# Zebrafish PAC2 cells: early stationary (day 18) versus mid-exponential (day 7) phase proteome [1-273 of 1639]

Zebrafish PAC2 embryonic cells were sampled seven days after seeding, during active growth, and at day 18, after the culture had become confluent and stopped expanding. The cells were kept in L-15 medium with 5% fetal calf serum at 26 °C. Label-free data-independent acquisition mass spectrometry was run on the non-phosphorylated peptide fraction collected during Fe3+-NTA phosphopeptide enrichment.

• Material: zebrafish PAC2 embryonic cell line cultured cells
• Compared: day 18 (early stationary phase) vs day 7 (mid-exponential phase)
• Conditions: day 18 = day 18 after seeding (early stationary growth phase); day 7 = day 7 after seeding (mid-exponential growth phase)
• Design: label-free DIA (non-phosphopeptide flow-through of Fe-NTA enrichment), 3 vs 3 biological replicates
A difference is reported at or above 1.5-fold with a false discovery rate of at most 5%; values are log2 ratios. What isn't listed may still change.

Of 6378 proteins compared, 752 were higher and 887 lower in “day 18” than in “day 7”.

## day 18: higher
gene	description	log2 ratio	consistent replicates
sypl1	Synaptophysin-like 1	+5.9	3/3
ifitm1	IFITM1	+4.5	3/3
pde10a	Phosphodiesterase	+4.2	3/3
fbln7	Fibulin-7 isoform X3	+3.6	3/3
col2a1b	Collagen type II, alpha-1b	+3.6	3/3
dap1b	Death-associated protein-like 1 homolog	+3.6	3/3
cryabb	Alpha-crystallin B chain	+3.3	3/3
rbp4	Plasma retinol-binding protein II	+3.0	3/3
hspb1	Heat shock protein beta-1	+2.8	3/3
ndrg2	Protein NDRG2	+2.7	3/3
hmgn6	High mobility group nucleosome-binding domain 6	+2.7	3/3
col6a2	Collagen alpha-2(VI) chain	+2.7	3/3
loxl3a	Lysyl oxidase homolog 3A	+2.6	3/3
raly	RALY heterogeneous nuclear ribonucleoprotein	+2.6	3/3
kctd12.1	BTB/POZ domain-containing protein KCTD12.1	+2.5	3/3
A0A8M2BDZ6		+2.5	3/3
A0A8M9PSK5		+2.4	3/3
A0A8M2BG98		+2.4	3/3
pbx1a	Pre-B-cell leukemia homeobox 1a isoform X1	+2.4	3/3
kctd15	BTB/POZ domain-containing protein kctd15	+2.3	3/3
lgmn	Legumain	+2.3	3/3
igfbp6b	Insulin-like growth factor-binding protein 6	+2.3	3/3
LOC795051	Neuroblast differentiation-associated protein AHNAK-like	+2.2	3/3
A0A8M9PT57		+2.2	3/3
cd248b	Endosialin	+2.2	3/3
cyp8b1.3	Cytochrome P450 8B3	+2.2	3/3
asmt2	Acetylserotonin O-methyltransferase	+2.2	3/3
tlr3	Toll-like receptor 3	+2.2	3/3
scarb1	Scavenger receptor class B member 1	+2.2	3/3
zgc:110843	Uncharacterized protein LOC541492	+2.2	3/3
col6a1	Collagen, type VI, alpha 1	+2.1	3/3
si:ch211-175m2.5	Si:ch211-175m2.5	+2.1	3/3
col5a2a	Collagen, type V, alpha 2a precursor	+2.1	3/3
lmbrd1	Lysosomal cobalamin transport escort protein LMBD1	+2.1	3/3
col8a2	Collagen alpha-2(VIII) chain isoform X1	+2.1	3/3
A0A8M6Z0G5		+2.1	3/3
lxn	Latexin isoform X5	+2.1	3/3
nt5dc2	5'-nucleotidase domain-containing 2	+2.0	3/3
map2	Microtubule-associated protein	+2.0	3/3
lpin1a	phosphatidate phosphatase	+2.0	3/3
fmnl3	Formin-like protein 3	+2.0	3/3
acp2	Lysosomal acid phosphatase	+2.0	3/3
plxdc2b	Plexin domain containing 2	+2.0	3/3
sorl1	Sortilin-related receptor	+2.0	3/3
fto	Alpha-ketoglutarate-dependent dioxygenase FTO	+2.0	3/3
cyp27a2	Si:ch211-113j14.1	+2.0	3/3
col11a1b	Collagen type XI alpha-1b	+2.0	3/3
rpz5	Rapunzel 5	+1.9	3/3
creg2	Cellular repressor of E1A-stimulated genes 2	+1.9	3/3
lect2.2	Leukocyte cell-derived chemotaxin-2	+1.9	3/3
ada2a	Adenosine deaminase 2-A	+1.9	3/3
col12a1b	Collagen alpha-1(XII) chain	+1.9	3/3
pdcd4b	Programmed cell death protein 4	+1.9	3/3
ch25hl3	Cholesterol 25-hydroxylase	+1.9	3/3
lum	Lumican	+1.9	3/3
pde4d	Phosphodiesterase	+1.9	3/3
col18a1a	Collagen type XVIII alpha 1 chain a isoform X2	+1.8	3/3
pon2	Paraoxonase	+1.8	3/3
rplp2a	Large ribosomal subunit protein P2	+1.8	3/3
si:ch73-61d6.3	Occludin	+1.8	3/3
pdcd4a	Programmed cell death protein 4	+1.8	3/3
cdk17	cyclin-dependent kinase	+1.8	3/3
plpp2a	Phospholipid phosphatase 2	+1.8	3/3
sts	Steroid sulfatase (microsomal), isozyme S	+1.8	3/3
synpo	Synaptopodin	+1.8	3/3
map1lc3a	Microtubule-associated protein 1 light chain 3 alpha	+1.7	3/3
sephs3	Selenide, water dikinase 3	+1.7	3/3
mtx3	Metaxin-3	+1.7	3/3
mecp2	Methyl-CpG-binding protein 2	+1.7	3/3
si:dkey-224e22.2	Beta-galactosidase	+1.7	3/3
limch1b	LIM and calponin homology domains 1b	+1.7	3/3
col11a1a	Collagen, type XI, alpha 1a	+1.7	3/3
chd3	Chromodomain-helicase-DNA-binding protein 3 isoform X3	+1.7	3/3
hebp2	Heme-binding protein 2	+1.7	3/3
erlin2	Erlin-2	+1.7	3/3
rcn3	Reticulocalbin 3, EF-hand calcium binding domain	+1.7	3/3
p4ha1a	Prolyl 4-hydroxylase subunit alpha-1	+1.7	3/3
galcb	Galactocerebrosidase	+1.7	3/3
coq10b	Coenzyme Q-binding protein COQ10 homolog B, mitochondrial	+1.7	3/3
rcbtb2	RCC1 and BTB domain-containing protein 2	+1.7	3/3
itih6	Inter-alpha-trypsin inhibitor heavy chain H6	+1.7	3/3
vipr2	Vasoactive intestinal peptide receptor 2	+1.7	3/3
impdh1b	Inosine-5'-monophosphate dehydrogenase	+1.6	3/3
aldh9a1a	4-trimethylaminobutyraldehyde dehydrogenase A	+1.6	3/3
ak1	Adenylate kinase isoenzyme 1	+1.6	3/3
slc44a2	Choline transporter-like protein 2	+1.6	3/3
A0A8M6Z3C7		+1.6	3/3
psmb10	Proteasome subunit beta	+1.6	3/3
crtc3	CREB-regulated transcription coactivator 3 isoform X1	+1.6	3/3
p3h1	procollagen-proline 3-dioxygenase	+1.6	3/3
ggh	folate gamma-glutamyl hydrolase	+1.6	3/3
gal3st2	Galactose-3-O-sulfotransferase 2	+1.6	3/3
sesn1	Sestrin-1 isoform X1	+1.6	3/3
slc43a3b	Solute carrier family 43 member 3b	+1.6	3/3
tmem175	Endosomal/lysosomal proton channel TMEM175	+1.6	3/3
glyctk	Glycerate kinase	+1.5	3/3
col26a1	Uncharacterized protein col26a1 isoform X1	+1.5	3/3
fhl2a	Four and a half LIM domains 2a	+1.5	3/3
A0A8M9PN24		+1.5	3/3
adamtsl4	Thrombospondin type-1 domain-containing protein 4	+1.5	3/3
gxylt2	UDP-D-xylose:beta-D-glucoside alpha-1,3-D-xylosyltransferase	+1.5	3/3
hnrnph3	Heterogeneous nuclear ribonucleoprotein H3 (2H9)	+1.5	3/3
si:ch211-126j24.1	Si:ch211-126j24.1	+1.5	3/3
lima1b	Uncharacterized protein lima1b isoform X1	+1.5	3/3
tbxas1	Thromboxane-A synthase	+1.5	3/3
scinlb	Macrophage-capping protein	+1.5	3/3
pld3	5'-3' exonuclease PLD3	+1.5	3/3
wu:fc17e06	Transmembrane protein 263-B-like	+1.5	3/3
A0A8M3AZH0		+1.5	3/3
stag1a	Cohesin subunit SA	+1.5	3/3
rpe65b	All-trans-retinyl ester 13-cis isomerohydrolase	+1.5	3/3
ppt1	Palmitoyl-protein thioesterase 1	+1.5	3/3
sirt2	NAD-dependent protein deacetylase	+1.5	3/3
thnsl2	Threonine synthase-like 2	+1.5	3/3
grhpra	Glyoxylate reductase/hydroxypyruvate reductase	+1.5	3/3
appl1	DCC-interacting protein 13-alpha	+1.5	3/3
aldh2.1	aldehyde dehydrogenase (NAD(+))	+1.5	3/3
pcmtd2b	Protein-L-isoaspartate O-methyltransferase domain-containing protein 2	+1.5	3/3

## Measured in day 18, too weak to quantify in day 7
gene	description	replicates detected
adamts1	A disintegrin and metalloproteinase with thrombospondin motifs 1	3/3
sez6l	Seizure-related 6 homolog (mouse)-like	3/3
itga11a	Integrin alpha-11a isoform X1	3/3
fbln1	Fibulin-1	3/3
pptc7	Protein phosphatase PTC7 homolog	3/3
tlcd4b	TLC domain-containing protein 4-B	3/3

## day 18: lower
gene	description	log2 ratio	consistent replicates
A0A8M1REG3		-4.6	2/2
sqlea	Squalene monooxygenase	-3.5	2/2
anln2	Anillin, actin binding protein 2 isoform X5	-3.0	3/3
si:ch211-266i6.3	Cytoskeleton-associated protein 2 isoform X2	-2.9	3/3
dut	Deoxyuridine 5'-triphosphate nucleotidohydrolase	-2.9	3/3
fdft1	Squalene synthase	-2.8	3/3
pbk	Lymphokine-activated killer T-cell-originated protein kinase homolog	-2.8	3/3
anln	Anillin	-2.8	2/2
atg101	Autophagy-related protein 101	-2.8	3/3
tyms	Thymidylate synthase	-2.8	3/3
wdhd1	WD repeat and HMG-box DNA-binding protein 1	-2.8	3/3
tk1	Thymidine kinase	-2.7	3/3
acsbg2	Long-chain-fatty-acid--CoA ligase ACSBG2	-2.7	2/2
rrm2	Ribonucleoside-diphosphate reductase subunit M2	-2.7	3/3
hif1an	Hypoxia-inducible factor 1-alpha inhibitor	-2.7	3/3
prim2	DNA primase large subunit	-2.7	2/2
chaf1a	Chromatin assembly factor 1 subunit A	-2.6	3/3
dnajb5	DnaJ heat shock protein family (Hsp40) member B5	-2.6	2/2
A0A8M1REI0		-2.6	3/3
kdm4ab	[histone H3]-trimethyl-L-lysine(9) demethylase	-2.6	2/2
pcna	Proliferating cell nuclear antigen	-2.6	3/3
pkp3a	Plakophilin-3a isoform X2	-2.6	3/3
fanci	Fanconi anemia group I protein isoform X1	-2.5	3/3
armc1l	Armadillo repeat-containing protein 1	-2.4	3/3
ccnb1	G2/mitotic-specific cyclin-B1	-2.4	3/3
kif4	Kinesin family member 4	-2.4	3/3
mthfd2	Bifunctional methylenetetrahydrofolate dehydrogenase/cyclohydrolase, mitochondrial	-2.4	3/3
pola1	DNA polymerase	-2.4	3/3
hells	Proliferation-associated SNF2-like protein	-2.4	2/2
tfr1b	Transferrin receptor protein 1	-2.4	3/3
srpx	Sushi repeat-containing protein SRPX isoform X1	-2.4	3/3
sema3e	Semaphorin-3E isoform X1	-2.4	3/3
uhrf1	E3 ubiquitin-protein ligase UHRF1	-2.4	3/3
rad51	DNA repair protein RAD51 homolog	-2.4	2/2
aurkb	Aurora kinase B	-2.3	3/3
dck	Dck protein	-2.3	3/3
uqcrh	Cytochrome b-c1 complex subunit 6	-2.3	2/2
top2a	DNA topoisomerase 2	-2.3	3/3
cdk1	Cyclin-dependent kinase 1	-2.3	3/3
dnmt1	DNA (cytosine-5)-methyltransferase	-2.3	3/3
chaf1b	Chromatin assembly factor 1 subunit B	-2.3	3/3
rnaseh2c	Ribonuclease H2 subunit C	-2.3	2/2
pcyt2	ethanolamine-phosphate cytidylyltransferase	-2.3	3/3
msh6	DNA mismatch repair protein	-2.2	3/3
lig1	DNA ligase	-2.2	3/3
si:dkey-119f1.1	Structural maintenance of chromosomes protein 6	-2.2	2/2
pole2	DNA polymerase epsilon subunit	-2.2	3/3
A0A8M6Z6T9		-2.2	2/2
rrm1	Ribonucleoside-diphosphate reductase	-2.2	3/3
pole	DNA polymerase epsilon catalytic subunit	-2.2	3/3
nsd2	Histone-lysine N-methyltransferase NSD2	-2.2	3/3
hpdl	4-hydroxyphenylpyruvate dioxygenase	-2.2	3/3
chchd10	Coiled-coil-helix-coiled-coil-helix domain-containing 10	-2.2	3/3
ENSBTAP00000037374		-2.2	3/3
ube2c	Ubiquitin-conjugating enzyme E2 C	-2.2	3/3
fads2	Acyl-CoA 6-desaturase	-2.1	3/3
igfbp5b	Insulin-like growth factor-binding protein 5	-2.1	3/3
kalrnb	Kalirin RhoGEF kinase b	-2.1	3/3
A0A8M6Z1D1		-2.1	3/3
cyp51	Lanosterol 14-alpha demethylase	-2.1	3/3
ncapd2	Condensin complex subunit 1	-2.1	3/3
ncaph	Condensin complex subunit 2	-2.1	3/3
fancd2	FA complementation group D2	-2.1	3/3
A0A8M2BAY8		-2.1	3/3
msh2	DNA mismatch repair protein	-2.1	3/3
ercc6l	DNA excision repair protein ERCC-6-like	-2.1	3/3
tfr1a	Transferrin receptor protein 1	-2.1	3/3
mcm6	DNA replication licensing factor MCM6	-2.0	3/3
slbp	Histone RNA hairpin-binding protein isoform 1	-2.0	2/2
suz12a	Polycomb protein suz12-A	-2.0	3/3
dscc1	Sister chromatid cohesion protein DCC1	-2.0	2/2
epha2a	receptor protein-tyrosine kinase	-2.0	3/3
mcm5	DNA replication licensing factor MCM5	-2.0	3/3
mcm2	DNA replication licensing factor MCM2	-2.0	3/3
cbsb	Cystathionine beta-synthase	-2.0	3/3
si:dkey-12l12.1	Uncharacterized protein si:dkey-12l12.1 isoform X1	-2.0	3/3
A0A8M6Z206		-2.0	2/2
rbms1a	RNA-binding motif, single-stranded-interacting protein 1 isoform X2	-2.0	3/3
smc2	Structural maintenance of chromosomes protein	-2.0	3/3
ncapg2	Condensin-2 complex subunit G2	-2.0	3/3
rb1	Retinoblastoma-associated protein	-2.0	3/3
kpna2	Importin subunit alpha	-1.9	3/3
cdh1	Cadherin-1	-1.9	3/3
mdp1	Magnesium-dependent phosphatase 1	-1.9	3/3
spc24	Kinetochore protein Spc24	-1.9	2/2
mcm7	DNA replication licensing factor MCM7	-1.9	3/3
sema3c	Semaphorin-3C	-1.9	3/3
ENSBTAP00000002914		-1.9	3/3
stmn1a	Stathmin	-1.9	3/3
gins4	DNA replication complex GINS protein SLD5	-1.9	3/3
coa7	Cytochrome c oxidase assembly factor 7	-1.9	3/3
hmgcs1	Hydroxymethylglutaryl-CoA synthase	-1.9	3/3
smc4	Structural maintenance of chromosomes protein	-1.9	3/3
ntn1a	Netrin-1	-1.9	3/3
crabp2a	Cellular retinoic acid binding protein type II	-1.9	3/3
cdc45	CDC45 cell division cycle 45 homolog (S. cerevisiae)	-1.9	2/2
mcm3	DNA replication licensing factor MCM3	-1.9	3/3
si:ch211-222l21.1	Prothymosin alpha	-1.9	3/3
pola2	DNA polymerase alpha subunit B	-1.9	3/3
kif22	Kinesin-like protein KIF22	-1.8	3/3
mki67	Marker of proliferation Ki-67	-1.8	3/3
A0A8M9PZB2		-1.8	3/3
tdh	L-threonine 3-dehydrogenase, mitochondrial	-1.8	3/3
sp100.1	Nuclear body protein SP140-like protein isoform X1	-1.8	3/3
slc29a2	Equilibrative nucleoside transporter 2	-1.8	2/2
cluh	Clustered mitochondria protein homolog	-1.8	3/3
A0A8M6Z298		-1.8	3/3
mcm4	DNA replication licensing factor MCM4	-1.8	3/3
adkb	Adenosine kinase	-1.8	3/3
ddx21	RNA helicase	-1.8	3/3
idi1	isopentenyl-diphosphate Delta-isomerase	-1.8	3/3
iqgap3	IQGAP3 protein	-1.8	3/3
pnp5b	Purine nucleoside phosphorylase	-1.8	3/3
mtr	Methionine synthase	-1.8	3/3
racgap1	Rac GTPase-activating protein 1	-1.8	3/3
cpeb4b	Cytoplasmic polyadenylation element-binding protein 4b	-1.8	2/2
ENSBTAP00000009406		-1.8	3/3
ncapd3	Condensin-2 complex subunit D3	-1.7	3/3

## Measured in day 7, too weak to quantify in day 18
gene	name	replicates detected
mad2l1	Mitotic spindle assembly checkpoint protein MAD2A	3/3
hccsb	Holocytochrome c-type synthase	3/3
chek1	Serine/threonine-protein kinase CHK1	3/3
aurka	non-specific serine/threonine protein kinase	3/3
zgc:112255	Uncharacterized protein C1orf50 homolog	3/3
prc2	Zgc:86764	3/3
arhgef39	Rho guanine nucleotide exchange factor (GEF) 39	3/3
mafk	Transcription factor MafK isoform X1	3/3
lrr1	Leucine-rich repeat protein 1	3/3
etnk2	ethanolamine kinase	3/3
A0A8M3ANV3		3/3
suv39h1b	Histone-lysine N-methyltransferase	3/3
ncaph2	Condensin-2 complex subunit H2	3/3
cbsa	Cystathionine beta-synthase	3/3
tmod4	Sk-tropomodulin	3/3
cenpu	Centromere protein U	3/3
mms22l	Protein MMS22-like	3/3
ndc80	Kinetochore protein NDC80 homolog	3/3
cntf	Ciliary neurotrophic factor	3/3
nrcama	Neural cell adhesion molecule L1	3/3
phlda2	Pleckstrin homology-like domain family A member 2	3/3
nuf2	Kinetochore protein Nuf2	3/3
sdc2	Syndecan	3/3
tdrd7b	Tudor domain-containing protein 7B	3/3
cenpe	Centromere-associated protein E	3/3
napaa	N-ethylmaleimide-sensitive factor attachment protein, alpha a	3/3
hmgcra	3-hydroxy-3-methylglutaryl coenzyme A reductase	3/3
hbegfa	Proheparin-binding EGF-like growth factor	3/3
arg2	Arginase	3/3
kiaa0895l	Microtubule-associated tyrosine carboxypeptidase isoform X1	3/3
ccna2	Cyclin-A2	3/3

Replication and mitosis proteins, among them PCNA, ribonucleotide reductase M2, DNA primase, cyclin B1 and KIF4, decrease, and aurora kinase A and CHK1 are not detected at day 18. Increases include collagens, fibulins, lysyl oxidase-like 3, the small heat shock proteins HSPB1 and alpha-crystallin B, and the interferon-related IFITM1 and TLR3. Sterol and fatty acid synthesis enzymes, including squalene monooxygenase, squalene synthase and stearoyl-CoA desaturase, are lower in the stationary cells.